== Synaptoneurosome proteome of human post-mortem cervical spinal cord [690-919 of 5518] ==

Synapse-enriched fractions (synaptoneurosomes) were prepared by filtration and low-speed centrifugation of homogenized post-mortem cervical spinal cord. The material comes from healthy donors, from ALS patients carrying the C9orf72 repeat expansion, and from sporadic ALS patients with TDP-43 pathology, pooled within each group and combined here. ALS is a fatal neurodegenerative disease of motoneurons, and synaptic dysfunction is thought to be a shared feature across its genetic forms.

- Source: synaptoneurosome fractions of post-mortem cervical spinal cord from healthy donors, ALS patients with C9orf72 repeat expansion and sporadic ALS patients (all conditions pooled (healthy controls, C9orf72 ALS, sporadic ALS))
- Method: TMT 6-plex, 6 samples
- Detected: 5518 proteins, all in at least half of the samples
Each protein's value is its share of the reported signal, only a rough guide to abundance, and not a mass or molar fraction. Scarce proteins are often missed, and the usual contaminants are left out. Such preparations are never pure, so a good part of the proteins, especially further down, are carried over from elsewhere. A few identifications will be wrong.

- TARS1: 0.023%, annotated in: cytoplasm
- MPP2: 0.023%, annotated in: cytoplasm and cytoskeleton
- SUSD2: 0.023%, annotated in: cell membrane
- PPP3CA: 0.023%, annotated in: cytoplasm and cell membrane
- RAB8A: 0.023%, annotated in: cell membrane and Golgi
- LANCL1: 0.023%, annotated in: cytoplasm and cell membrane
- FN3KRP: 0.023%
- UQCRH/UQCRHL: 0.023%, annotated in: mitochondrion
- PCCA: 0.023%, annotated in: mitochondrion
- RPS2: 0.023%, annotated in: cytoplasm and nucleus
- ACTR2: 0.023%, annotated in: cytoplasm and cytoskeleton
- RPL27: 0.022%, annotated in: cytoplasm and cytosol
- DLG4: 0.022%, annotated in: cell membrane and postsynaptic density
- RPS13: 0.022%, annotated in: cytoplasm and nucleus
- PEA15: 0.022%, annotated in: cytoplasm
- ATP2B1: 0.022%, annotated in: cell membrane and basolateral cell membrane
- FAHD2A: 0.022%, annotated in: mitochondrion
- CDC42BPB: 0.022%, annotated in: cytoplasm and cell membrane
- CMBL: 0.022%, annotated in: cytoplasm and cytosol
- TMOD1: 0.022%, annotated in: cytoplasm and cytoskeleton
- H3C15/H3-4/H3C1/…: 0.022%, annotated in: nucleus and chromosome
- HAGH: 0.022%, annotated in: mitochondrion and cytoplasm
- ASS1: 0.022%, annotated in: cytoplasm and cytosol
- NCDN: 0.022%, annotated in: cytoplasm and cytosol
- ATL3: 0.022%, annotated in: endoplasmic reticulum
- PGAM2: 0.022%
- PSMD6: 0.022%
- USP14: 0.022%, annotated in: cytoplasm and cell membrane
- SNCG: 0.022%, annotated in: cytoplasm and perinuclear region
- CADM2: 0.022%, annotated in: cell membrane and synapse
- CKAP4: 0.022%, annotated in: endoplasmic reticulum and cell membrane
- KIF2A: 0.022%, annotated in: cytoplasm and cytoskeleton
- SLC1A4: 0.022%, annotated in: membrane and melanosome
- RNH1: 0.022%, annotated in: cytoplasm and nucleus
- S100A13: 0.022%, annotated in: cytoplasm and secreted
- DDAH2: 0.022%, annotated in: cytoplasm and mitochondrion
- RTN3: 0.022%, annotated in: endoplasmic reticulum and Golgi
- DYNLL2: 0.022%, annotated in: cytoplasm and cytoskeleton
- FLOT2: 0.022%, annotated in: cell membrane and membrane
- TRAP1: 0.022%, annotated in: mitochondrion
- ARPC1A: 0.022%, annotated in: cytoplasm and cytoskeleton
- PSMA1: 0.022%, annotated in: cytoplasm and nucleus
- NCL: 0.022%, annotated in: nucleus and nucleolus
- VAPA: 0.022%, annotated in: endoplasmic reticulum and cell membrane
- YWHAH: 0.022%
- ATOX1: 0.022%
- COX5A: 0.021%, annotated in: mitochondrion
- FERMT2: 0.021%, annotated in: cytoplasm and cell cortex
- CPT1A: 0.021%, annotated in: mitochondrion
- RUVBL1: 0.021%, annotated in: nucleus and nucleoplasm
- TAGLN: 0.021%, annotated in: cytoplasm
- UBXN6: 0.021%, annotated in: cytoplasm and cytosol
- MAPK3: 0.021%, annotated in: cytoplasm and nucleus
- HADH: 0.021%, annotated in: mitochondrion
- MAOA: 0.021%, annotated in: mitochondrion
- FGG: 0.021%, annotated in: secreted
- IGHA1: 0.021%, annotated in: secreted and cell membrane
- MAP4K4: 0.021%, annotated in: cytoplasm
- EEF1A2: 0.021%, annotated in: endoplasmic reticulum
- GCLC: 0.021%
- RFTN2: 0.021%, annotated in: cell membrane
- PHB1: 0.021%, annotated in: mitochondrion and nucleus
- MARCKSL1: 0.021%, annotated in: cytoplasm and cytoskeleton
- ACO1: 0.021%, annotated in: cytoplasm and cytosol
- USO1: 0.021%, annotated in: cytoplasm and cytosol
- RPL12: 0.021%, annotated in: cytoplasm
- PCBP1: 0.021%, annotated in: nucleus and cytoplasm
- GART: 0.021%
- MAP6: 0.021%, annotated in: cytoplasm and cytoskeleton
- PSMC3: 0.021%, annotated in: cytoplasm and nucleus
- ACAA2: 0.021%, annotated in: mitochondrion
- RPSA: 0.021%, annotated in: cell membrane and cytoplasm
- SLC6A1: 0.021%, annotated in: cell membrane and presynapse
- SLC25A11: 0.021%, annotated in: mitochondrion
- ATP8A1: 0.021%, annotated in: cytoplasmic vesicle and secretory vesicle
- IQSEC1: 0.021%, annotated in: cytoplasm and nucleus
- ADAM10: 0.021%, annotated in: cell membrane and Golgi
- CYFIP2: 0.021%, annotated in: cytoplasm and nucleus
- S100A9: 0.021%, annotated in: secreted and cytoplasm
- CLIC1: 0.021%, annotated in: nucleus and cytoplasm
- CAPZA2: 0.021%
- CRYL1: 0.021%, annotated in: cytoplasm
- PIP4K2B: 0.021%, annotated in: endoplasmic reticulum and cell membrane
- ACACA: 0.021%, annotated in: cytoplasm and cytosol
- EEF1B2: 0.021%
- ITGB4: 0.021%, annotated in: cell membrane and cell junction
- SCP2: 0.021%, annotated in: peroxisome and cytoplasm
- NDUFS2: 0.021%, annotated in: mitochondrion
- RAB21: 0.021%, annotated in: endoplasmic reticulum and Golgi
- VPS29: 0.02%, annotated in: cytoplasm and membrane
- APOB: 0.02%, annotated in: cytoplasm and secreted
- SAR1A: 0.02%, annotated in: endoplasmic reticulum and Golgi
- DPYSL4: 0.02%, annotated in: cytoplasm
- DYNC1LI2: 0.02%, annotated in: cytoplasm and cytoskeleton
- ITGA6: 0.02%, annotated in: cell membrane
- H2AC14/H2AC12/H2AC6/…: 0.02%, annotated in: nucleus and chromosome
- SLC25A13: 0.02%, annotated in: mitochondrion
- ME2: 0.02%, annotated in: mitochondrion
- TMOD2: 0.02%, annotated in: cytoplasm and cytoskeleton
- NDUFB6: 0.02%, annotated in: mitochondrion
- PTPN23: 0.02%, annotated in: nucleus and cytoplasm
- HRAS: 0.02%, annotated in: cell membrane and Golgi
- ENTPD2: 0.02%, annotated in: cell membrane and endoplasmic reticulum
- CP: 0.02%, annotated in: secreted
- RRBP1: 0.02%, annotated in: endoplasmic reticulum
- ATP5PO: 0.02%, annotated in: mitochondrion
- LRRC57: 0.02%, annotated in: membrane
- VAPB: 0.02%, annotated in: endoplasmic reticulum
- BBOX1: 0.02%, annotated in: cytoplasm
- PRDX4: 0.02%, annotated in: cytoplasm and endoplasmic reticulum
- ATP5F1EP2/ATP5F1E: 0.02%, annotated in: mitochondrion
- BLMH: 0.02%, annotated in: cytoplasm and cytoplasmic granule
- UPF1: 0.02%, annotated in: cytoplasm and p-body
- EIF3L: 0.02%, annotated in: cytoplasm
- SDHB: 0.02%, annotated in: mitochondrion
- AKR7A2: 0.02%, annotated in: mitochondrion and Golgi
- OGDHL: 0.02%, annotated in: mitochondrion
- NDUFA12: 0.02%, annotated in: mitochondrion
- PTGR2: 0.02%, annotated in: cytoplasm
- CCT7: 0.02%, annotated in: cytoplasm
- SNX1: 0.02%, annotated in: endosome membrane and Golgi
- ANO6: 0.019%, annotated in: cell membrane
- NRCAM: 0.019%, annotated in: cell membrane and cell projection
- CSTB: 0.019%, annotated in: cytoplasm and nucleus
- XRCC6: 0.019%, annotated in: nucleus and chromosome
- STAT3: 0.019%, annotated in: cytoplasm and nucleus
- S100A8: 0.019%, annotated in: secreted and cytoplasm
- CADM4: 0.019%, annotated in: membrane
- NADK2: 0.019%, annotated in: mitochondrion
- PHKB: 0.019%, annotated in: cell membrane
- SNTA1: 0.019%, annotated in: cell membrane and sarcolemma
- PNP: 0.019%, annotated in: cytoplasm
- EIF3B: 0.019%, annotated in: cytoplasm and stress granule
- CRYZ: 0.019%, annotated in: cytoplasm
- RPS8: 0.019%, annotated in: cytoplasm and membrane
- NAXE: 0.019%, annotated in: mitochondrion and secreted
- MAP1LC3A: 0.019%, annotated in: cytoplasmic vesicle and autophagosome membrane
- BGN: 0.019%, annotated in: secreted and extracellular space
- ARL3: 0.019%, annotated in: Golgi and cytoplasm
- FDPS: 0.019%, annotated in: cytoplasm
- PRKDC: 0.019%, annotated in: nucleus and nucleolus
- ERMN: 0.019%, annotated in: cytoplasm and cytoskeleton
- RTCB: 0.019%, annotated in: nucleus and cytoplasm
- SV2A: 0.019%, annotated in: presynapse and cytoplasmic vesicle
- NUDT5: 0.019%, annotated in: nucleus
- SYNM: 0.019%, annotated in: cytoplasm and cytoskeleton
- HIP1: 0.019%, annotated in: cytoplasm and nucleus
- WNK1: 0.019%, annotated in: cytoplasm and nucleus
- PDGFRB: 0.019%, annotated in: cell membrane and cytoplasmic vesicle
- GNA11: 0.019%, annotated in: cell membrane and cytoplasm
- TUBA1B: 0.019%, annotated in: cytoplasm and cytoskeleton
- GYG1: 0.019%, annotated in: cytoplasm and nucleus
- XRCC5: 0.019%, annotated in: nucleus and nucleolus
- LIPE: 0.019%, annotated in: cell membrane and membrane
- EFHD2: 0.019%, annotated in: membrane raft
- SPART: 0.019%, annotated in: cytoplasm and midbody
- GET3: 0.019%, annotated in: cytoplasm and endoplasmic reticulum
- NAGK: 0.019%
- ILK: 0.019%, annotated in: cell junction and focal adhesion
- MTCH1: 0.019%, annotated in: mitochondrion
- RACK1: 0.019%, annotated in: cell membrane and cytoplasm
- PGLS: 0.019%, annotated in: cytoplasm
- BLVRB: 0.019%, annotated in: cytoplasm
- CUL5: 0.019%, annotated in: nucleus
- PREX1: 0.019%, annotated in: cytoplasm and cytosol
- APP: 0.019%, annotated in: cell membrane and membrane
- POR: 0.019%, annotated in: endoplasmic reticulum
- NF1: 0.019%, annotated in: nucleus and nucleolus
- DSP: 0.018%, annotated in: cell junction and desmosome
- ATP6V1D: 0.018%, annotated in: membrane and cytoplasmic vesicle
- RAB1A: 0.018%, annotated in: Golgi and endoplasmic reticulum
- SEC14L2: 0.018%, annotated in: cytoplasm and nucleus
- OPTN: 0.018%, annotated in: cytoplasm and perinuclear region
- RRAGC: 0.018%, annotated in: cytoplasm and nucleus
- HGS: 0.018%, annotated in: cytoplasm and early endosome membrane
- ACSBG1: 0.018%, annotated in: cytoplasm and cytoplasmic vesicle
- EZR: 0.018%, annotated in: apical cell membrane and cell projection
- H2BC21/H2BC3/H2BC17/…: 0.018%, annotated in: nucleus and chromosome
- WASHC4: 0.018%, annotated in: early endosome
- NAXD: 0.018%, annotated in: mitochondrion
- RPL5: 0.018%, annotated in: cytoplasm and nucleus
- GPM6A: 0.018%, annotated in: cell membrane and cell projection
- PACSIN2: 0.018%, annotated in: cytoplasm and cytoskeleton
- AGPAT3: 0.018%, annotated in: endoplasmic reticulum and nucleus
- ACAT2: 0.018%, annotated in: cytoplasm and cytosol
- MAT2A: 0.018%
- HNRNPU: 0.018%, annotated in: nucleus and chromosome
- PHYHIP: 0.018%
- TTYH1: 0.018%, annotated in: cell membrane
- NIPSNAP1: 0.018%, annotated in: mitochondrion
- IGLC3/IGLC2/IGLC6: 0.018%, annotated in: secreted and cell membrane
- NDUFA2: 0.018%, annotated in: mitochondrion
- AGPAT4: 0.018%, annotated in: endoplasmic reticulum
- STOM: 0.018%, annotated in: cell membrane and cytoplasm
- GAS7: 0.018%, annotated in: cytoplasm
- PSMC5: 0.018%, annotated in: cytoplasm and nucleus
- SYNCRIP: 0.018%, annotated in: cytoplasm and microsome
- TKFC: 0.018%
- SNX12: 0.018%, annotated in: membrane
- GYS1: 0.018%
- SERPINA3: 0.018%, annotated in: secreted
- MAPRE3: 0.018%, annotated in: cytoplasm and cytoskeleton
- SYPL1: 0.018%, annotated in: cytoplasmic vesicle membrane and melanosome
- DOCK9: 0.018%, annotated in: endomembrane system
- WBP2: 0.018%, annotated in: cytoplasm and nucleus
- UBR4: 0.018%, annotated in: cytoplasm and cytoskeleton
- GSS: 0.018%
- APOE: 0.018%, annotated in: secreted and extracellular space
- XPO7: 0.018%, annotated in: cytoplasm and nucleus
- ABCA2: 0.018%, annotated in: endosome membrane and lysosome
- ATP5F1D: 0.018%, annotated in: mitochondrion
- CPE: 0.018%, annotated in: cytoplasmic vesicle and secretory vesicle
- RTRAF: 0.018%, annotated in: nucleus and cytoplasm
- ACSS3: 0.018%, annotated in: mitochondrion
- CARS1: 0.018%, annotated in: cytoplasm
- SNCA: 0.018%, annotated in: cytoplasm and membrane
- NPTN: 0.018%, annotated in: cell membrane and postsynaptic density
- CAP2: 0.018%, annotated in: cell membrane
- RABEP1: 0.017%, annotated in: cytoplasm and early endosome
- EHD3: 0.017%, annotated in: recycling endosome membrane and cell membrane
- NAP1L1: 0.017%, annotated in: nucleus and melanosome
- HSPB6: 0.017%, annotated in: cytoplasm and nucleus
- UQCRQ: 0.017%, annotated in: mitochondrion
- AMPH: 0.017%, annotated in: cytoplasmic vesicle and secretory vesicle
- CALB2: 0.017%, annotated in: synapse and cell projection
- LSAMP: 0.017%, annotated in: cell membrane
- TNC: 0.017%, annotated in: secreted and extracellular space
- PVALB: 0.017%
- TBCD: 0.017%, annotated in: cell junction and tight junction
- CRYM: 0.017%, annotated in: cytoplasm